LOC100802730 (phosphoglucomutase (alpha-D-glucose-1,6-bisphosphate-dependent)), Glycine max [I1LDX0]

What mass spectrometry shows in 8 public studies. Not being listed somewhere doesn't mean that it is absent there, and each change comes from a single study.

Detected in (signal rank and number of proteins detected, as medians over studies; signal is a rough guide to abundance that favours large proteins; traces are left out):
- leaf  no. 320 of 1800 (4 studies, 140 to 430)
- alternative protein food  no. 620 of 4300 (1 study)
- leaf (Glycine max with Tetranychus urticae)  no. 360 of 840 (1 study)
- seed  no. 780 of 3500 (1 study)
- root  no. 1100 of 5500 (1 study)
- radicle  no. 2100 of 3100 (1 study)